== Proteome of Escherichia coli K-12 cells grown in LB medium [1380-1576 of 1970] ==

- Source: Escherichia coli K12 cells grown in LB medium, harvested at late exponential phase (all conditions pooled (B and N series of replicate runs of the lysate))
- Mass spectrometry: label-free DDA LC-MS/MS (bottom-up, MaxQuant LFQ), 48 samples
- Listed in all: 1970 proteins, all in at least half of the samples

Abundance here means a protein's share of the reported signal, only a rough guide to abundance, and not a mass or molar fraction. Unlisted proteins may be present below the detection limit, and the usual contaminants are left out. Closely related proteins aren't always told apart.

1380. yaeR (Uncharacterized protein YaeR) — 25 ppm
1381. napB (Periplasmic nitrate reductase, electron transfer subunit) — 25 ppm
1382. panE (2-dehydropantoate 2-reductase) — 25 ppm
1383. ykgG (Uncharacterized protein YkgG) — 25 ppm
1384. yiiQ (Uncharacterized protein YiiQ) — 25 ppm
1385. nikR (Nickel-responsive regulator) — 25 ppm
1386. fadM (Long-chain acyl-CoA thioesterase FadM) — 24 ppm
1387. cspI (Cold shock-like protein CspI) — 24 ppm
1388. ratB (UPF0125 protein RatB) — 24 ppm
1389. rlmC (23S rRNA (uracil(747)-C(5))-methyltransferase RlmC) — 24 ppm
1390. sufE (Cysteine desulfuration protein SufE) — 24 ppm
1391. alr (Alanine racemase, biosynthetic) — 24 ppm
1392. nudE (ADP compounds hydrolase NudE) — 24 ppm
1393. prkB (Probable phosphoribulokinase) — 24 ppm
1394. yadG (Uncharacterized ABC transporter ATP-binding protein YadG) — 24 ppm
1395. lldD (L-lactate dehydrogenase) — 24 ppm
1396. yhdP (Intermembrane phospholipid transporter YhdP) — 24 ppm
1397. dolP (Outer membrane lipoprotein DolP) — 24 ppm
1398. metL (Bifunctional aspartokinase/homoserine dehydrogenase 2) — 24 ppm
1399. ybgA (Uncharacterized protein YbgA) — 24 ppm
1400. smrB (Ribosome rescue factor SmrB) — 24 ppm
1401. yqjK (Uncharacterized protein YqjK) — 24 ppm
1402. yraR (Putative NAD(P)-binding protein YraR) — 23 ppm
1403. paaY (Phenylacetic acid degradation protein PaaY) — 23 ppm
1404. ftsP (Cell division protein FtsP) — 23 ppm
1405. prlF (Antitoxin PrlF) — 23 ppm
1406. hsdS (Type I restriction enzyme EcoKI specificity subunit) — 23 ppm
1407. recR (Recombination protein RecR) — 23 ppm
1408. fadH (2,4-dienoyl-CoA reductase [(2E)-enoyl-CoA-producing]) — 23 ppm
1409. frlB (Fructoselysine 6-phosphate deglycase) — 23 ppm
1410. nanQ (N-acetylneuraminate anomerase NanQ) — 23 ppm
1411. avtA (Valine--pyruvate aminotransferase) — 22 ppm
1412. carA (Carbamoyl phosphate synthase small chain) — 22 ppm
1413. frlR (Probable fructoselysine utilization operon transcriptional repressor) — 22 ppm
1414. glnD (Bifunctional uridylyltransferase/uridylyl-removing enzyme) — 22 ppm
1415. tyrA (T-protein) — 22 ppm
1416. truA (tRNA pseudouridine synthase A) — 22 ppm
1417. malY (Protein MalY) — 22 ppm
1418. nadK (NAD kinase) — 22 ppm
1419. potF (Putrescine-binding periplasmic protein PotF) — 22 ppm
1420. xseA (Exodeoxyribonuclease 7 large subunit) — 22 ppm
1421. ydeJ (Protein YdeJ) — 22 ppm
1422. astD (N-succinylglutamate 5-semialdehyde dehydrogenase) — 22 ppm
1423. bamD (Outer membrane protein assembly factor BamD) — 22 ppm
1424. dnaT (Replication restart protein DnaT) — 22 ppm
1425. pabB (Aminodeoxychorismate synthase component 1) — 21 ppm
1426. epmA (Elongation factor P--(R)-beta-lysine ligase) — 21 ppm
1427. yejA (Uncharacterized protein YejA) — 21 ppm
1428. msrP (Protein-methionine-sulfoxide reductase catalytic subunit MsrP) — 21 ppm
1429. dmsD (Tat proofreading chaperone DmsD) — 21 ppm
1430. ycjG (L-Ala-D/L-Glu epimerase) — 21 ppm
1431. adiA (Biodegradative arginine decarboxylase) — 21 ppm
1432. pal (Peptidoglycan-associated lipoprotein) — 21 ppm
1433. fadA (3-ketoacyl-CoA thiolase FadA) — 21 ppm
1434. argI (Ornithine carbamoyltransferase subunit I) — 21 ppm
1435. ybjD (Uncharacterized protein YbjD) — 21 ppm
1436. leuC (3-isopropylmalate dehydratase large subunit) — 21 ppm
1437. mmuM (Homocysteine S-methyltransferase) — 21 ppm
1438. ydhV (Uncharacterized oxidoreductase YdhV) — 21 ppm
1439. pdhR (Pyruvate dehydrogenase complex repressor) — 21 ppm
1440. yddE (Uncharacterized isomerase YddE) — 21 ppm
1441. ynaE (Uncharacterized protein YnaE) — 21 ppm
1442. grxA (Glutaredoxin 1) — 21 ppm
1443. hybO (Hydrogenase-2 small chain) — 20 ppm
1444. nanM (N-acetylneuraminate epimerase) — 20 ppm
1445. paaX (Transcriptional repressor PaaX) — 20 ppm
1446. miaA (tRNA dimethylallyltransferase) — 20 ppm
1447. edd (Phosphogluconate dehydratase) — 20 ppm
1448. leuD (3-isopropylmalate dehydratase small subunit) — 20 ppm
1449. hisA (1-(5-phosphoribosyl)-5-[(5-phosphoribosylamino)methylideneamino] imidazole-4-carboxamide isomerase) — 20 ppm
1450. dgt (Deoxyguanosinetriphosphate triphosphohydrolase) — 20 ppm
1451. yceB (Uncharacterized lipoprotein YceB) — 20 ppm
1452. dppD (Dipeptide transport ATP-binding protein DppD) — 20 ppm
1453. panD (Aspartate 1-decarboxylase) — 20 ppm
1454. hemG (Protoporphyrinogen IX dehydrogenase [quinone]) — 20 ppm
1455. amiA (N-acetylmuramoyl-L-alanine amidase AmiA) — 20 ppm
1456. yedD (Uncharacterized lipoprotein YedD) — 20 ppm
1457. ibaG (Acid stress protein IbaG) — 20 ppm
1458. sbp (Sulfate-binding protein) — 20 ppm
1459. yhdE (dTTP/UTP pyrophosphatase) — 20 ppm
1460. ydiH (Uncharacterized protein YdiH) — 19 ppm
1461. yiaJ (DNA-binding transcriptional repressor YiaJ) — 19 ppm
1462. wbbI (Beta-1,6-galactofuranosyltransferase WbbI) — 19 ppm
1463. fdhD (Sulfur carrier protein FdhD) — 19 ppm
1464. tusE (Sulfurtransferase TusE) — 19 ppm
1465. cbpM (Chaperone modulatory protein CbpM) — 19 ppm
1466. rarA (Replication-associated recombination protein A) — 19 ppm
1467. mntR (Transcriptional regulator MntR) — 19 ppm
1468. dmlA (D-malate dehydrogenase [decarboxylating]) — 19 ppm
1469. flgH (Flagellar L-ring protein) — 19 ppm
1470. yobA (Protein YobA) — 19 ppm
1471. yiaF (Uncharacterized protein YiaF) — 19 ppm
1472. rnpA (Ribonuclease P protein component) — 19 ppm
1473. mlaF (Intermembrane phospholipid transport system ATP-binding protein MlaF) — 19 ppm
1474. nadD (Nicotinate-nucleotide adenylyltransferase) — 19 ppm
1475. yfbR (5'-deoxynucleotidase YfbR) — 19 ppm
1476. mraZ (Transcriptional regulator MraZ) — 19 ppm
1477. ypfJ (Uncharacterized protein YpfJ) — 19 ppm
1478. elaA (Protein ElaA) — 19 ppm
1479. mpaA (Murein peptide amidase A) — 19 ppm
1480. hyaF (Hydrogenase-1 operon protein HyaF) — 19 ppm
1481. ompT (Protease 7) — 19 ppm
1482. ybhK (Putative gluconeogenesis factor) — 18 ppm
1483. sad (Succinate semialdehyde dehydrogenase [NAD(P)+] Sad) — 18 ppm
1484. rbsA (Ribose import ATP-binding protein RbsA) — 18 ppm
1485. hemH (Ferrochelatase) — 18 ppm
1486. iscA (Iron-binding protein IscA) — 18 ppm
1487. nagE (PTS system N-acetylglucosamine-specific EIICBA component) — 18 ppm
1488. cyoA (Cytochrome bo(3) ubiquinol oxidase subunit 2) — 18 ppm
1489. xylB (Xylulose kinase) — 18 ppm
1490. nudC (NAD-capped RNA hydrolase NudC) — 18 ppm
1491. menI (1,4-dihydroxy-2-naphthoyl-CoA hydrolase) — 18 ppm
1492. ytfB (Cell division protein YtfB) — 18 ppm
1493. yjcZ (Uncharacterized protein YjcZ) — 18 ppm
1494. patA (Putrescine aminotransferase) — 18 ppm
1495. rlmA (23S rRNA (guanine(745)-N(1))-methyltransferase) — 18 ppm
1496. wbbK (Putative glycosyltransferase WbbK) — 17 ppm
1497. yfcF (Glutathione S-transferase YfcF) — 17 ppm
1498. tolC (Outer membrane protein TolC) — 17 ppm
1499. tus (DNA replication terminus site-binding protein) — 17 ppm
1500. mutM (Formamidopyrimidine-DNA glycosylase) — 17 ppm
1501. mscS (Small-conductance mechanosensitive channel) — 17 ppm
1502. ubiH (2-octaprenyl-6-methoxyphenol hydroxylase) — 17 ppm
1503. lpxB (Lipid-A-disaccharide synthase) — 17 ppm
1504. tilS (tRNA(Ile)-lysidine synthase) — 17 ppm
1505. tsx (Nucleoside-specific channel-forming protein Tsx) — 17 ppm
1506. yidR (Uncharacterized protein YidR) — 17 ppm
1507. purN (Phosphoribosylglycinamide formyltransferase) — 17 ppm
1508. metN (Methionine import ATP-binding protein MetN) — 17 ppm
1509. sppA (Protease 4) — 17 ppm
1510. bamC (Outer membrane protein assembly factor BamC) — 17 ppm
1511. csqR (HTH-type transcriptional repressor CsqR) — 16 ppm
1512. ampD (1,6-anhydro-N-acetylmuramyl-L-alanine amidase AmpD) — 16 ppm
1513. coaE (Dephospho-CoA kinase) — 16 ppm
1514. wzc (Tyrosine-protein kinase wzc) — 16 ppm
1515. rsmD (Ribosomal RNA small subunit methyltransferase D) — 16 ppm
1516. ybjI (5-amino-6-(5-phospho-D-ribitylamino)uracil phosphatase YbjI) — 16 ppm
1517. dtd (D-aminoacyl-tRNA deacylase) — 16 ppm
1518. rspR (HTH-type transcriptional repressor RspR) — 16 ppm
1519. mscK (Mechanosensitive channel MscK) — 16 ppm
1520. deoR (Deoxyribose operon repressor) — 16 ppm
1521. yfeC (Uncharacterized protein YfeC) — 16 ppm
1522. pmrD (Signal transduction protein PmrD) — 16 ppm
1523. yfhM (Alpha-2-macroglobulin) — 16 ppm
1524. ptrB (Protease 2) — 16 ppm
1525. yhjG (AsmA family protein YhjG) — 16 ppm
1526. livJ (Leu/Ile/Val-binding protein) — 16 ppm
1527. mrcA (Penicillin-binding protein 1A) — 16 ppm
1528. ynfE (Putative dimethyl sulfoxide reductase chain YnfE) — 15 ppm
1529. eptB (Kdo(2)-lipid A phosphoethanolamine 7''-transferase) — 15 ppm
1530. ptsG (PTS system glucose-specific EIICB component) — 15 ppm
1531. ychJ (UPF0225 protein YchJ) — 15 ppm
1532. qmcA (Protein QmcA) — 15 ppm
1533. mscL (Large-conductance mechanosensitive channel) — 15 ppm
1534. nlpD (Murein hydrolase activator NlpD) — 15 ppm
1535. relB (Antitoxin RelB) — 15 ppm
1536. ymjA (Uncharacterized protein YmjA) — 15 ppm
1537. treF (Cytoplasmic trehalase) — 15 ppm
1538. uxaA (Altronate dehydratase) — 15 ppm
1539. nirD (Nitrite reductase (NADH) small subunit) — 15 ppm
1540. rsxG (Ion-translocating oxidoreductase complex subunit G) — 15 ppm
1541. pntB (NAD(P) transhydrogenase subunit beta) — 15 ppm
1542. trmH (tRNA (guanosine(18)-2'-O)-methyltransferase) — 15 ppm
1543. uidA (Beta-glucuronidase) — 15 ppm
1544. tatA (Sec-independent protein translocase protein TatA) — 15 ppm
1545. ftsN (Cell division protein FtsN) — 15 ppm
1546. yidC (Membrane protein insertase YidC) — 15 ppm
1547. uvrC (UvrABC system protein C) — 15 ppm
1548. yeiR (Zinc chaperone YeiR) — 15 ppm
1549. hemD (Uroporphyrinogen-III synthase) — 15 ppm
1550. eutC (Ethanolamine ammonia-lyase small subunit) — 15 ppm
1551. traI (Multifunctional conjugation protein TraI) — 15 ppm
1552. yibN (Uncharacterized protein YibN) — 15 ppm
1553. yjfP (Esterase YjfP) — 14 ppm
1554. bisC (Biotin sulfoxide reductase) — 14 ppm
1555. rimJ ([Ribosomal protein uS5]-alanine N-acetyltransferase) — 14 ppm
1556. lacI (Lactose operon repressor) — 14 ppm
1557. hexR (HTH-type transcriptional regulator HexR) — 14 ppm
1558. rffH (Glucose-1-phosphate thymidylyltransferase 2) — 14 ppm
1559. yeaE (Methylglyoxal reductase YeaE) — 14 ppm
1560. syd (Protein Syd) — 14 ppm
1561. loiP (Metalloprotease LoiP) — 14 ppm
1562. mqsA (Antitoxin MqsA) — 14 ppm
1563. bioH (Pimeloyl-[acyl-carrier protein] methyl ester esterase) — 14 ppm
1564. cysN (Sulfate adenylyltransferase subunit 1) — 14 ppm
1565. dedD (Cell division protein DedD) — 14 ppm
1566. nagK (N-acetyl-D-glucosamine kinase) — 14 ppm
1567. rpiR (HTH-type transcriptional regulator RpiR) — 14 ppm
1568. rpoS (RNA polymerase sigma factor RpoS) — 14 ppm
1569. yaiI (UPF0178 protein YaiI) — 14 ppm
1570. yheU (UPF0270 protein YheU) — 14 ppm
1571. menF (Isochorismate synthase MenF) — 14 ppm
1572. yggR (Uncharacterized protein YggR) — 14 ppm
1573. yqjH (NADPH-dependent ferric-chelate reductase) — 14 ppm
1574. guaD (Guanine deaminase) — 14 ppm
1575. aceK (Isocitrate dehydrogenase kinase/phosphatase) — 14 ppm
1576. uxuR (Uxu operon transcriptional regulator) — 14 ppm